# Vitis vinifera VIT_14s0066g00960 (Glutaredoxin)

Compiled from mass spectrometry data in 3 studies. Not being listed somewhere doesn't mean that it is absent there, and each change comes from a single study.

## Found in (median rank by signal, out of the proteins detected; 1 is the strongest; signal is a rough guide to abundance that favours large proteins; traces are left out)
* berry skin (Vitis vinifera with Vitis labrusca) [#43 of 820 (1 study)]
* leaf petiole [#220 of 3900 (1 study)]
* leaf petiole (Vitis vinifera with Grapevine red blotch virus) [#250 of 4000 (1 study)]
* berry skin (Vitis vinifera with Vitis berlandieri with Vitis riparia) [#140 of 1000 (1 study)]
* young leaf [#220 of 2400 (1 study)]
* young leaf (Vitis vinifera with Grapevine red blotch virus) [#240 of 2400 (1 study)]
* leaf [#270 of 2900 (1 study)]
* leaf (Vitis vinifera with Grapevine red blotch virus) [#310 of 3000 (1 study)]
* berry skin [#240 of 1000 (1 study)]
* berry mesocarp [#360 of 1400 (1 study)]

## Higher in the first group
* berry mesocarp of Niagara Rosada grapevine | veraison vs pre-veraison | 2× (n=3)
* berry mesocarp of Niagara Rosada grapevine | post-veraison vs pre-veraison | 3.2× (n=3)
* berry mesocarp of Niagara Rosada grapevine | post-veraison vs veraison | 1.6× (n=3)